## Cavia porcellus ABCF1 Uncharacterized protein [H0WAW2]

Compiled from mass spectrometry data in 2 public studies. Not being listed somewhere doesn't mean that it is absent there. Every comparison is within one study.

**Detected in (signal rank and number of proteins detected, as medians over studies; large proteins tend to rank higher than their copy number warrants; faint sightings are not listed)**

* sclera — rank 680 of 6100 (1 study)
* retina — rank 1200 of 6600 (1 study)
* choroid — rank 1300 of 6700 (1 study)

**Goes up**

* left ventricle free wall of guinea pig hearts | aortic constriction plus isoproterenol heart failure vs sham control | 1.4× (n=4)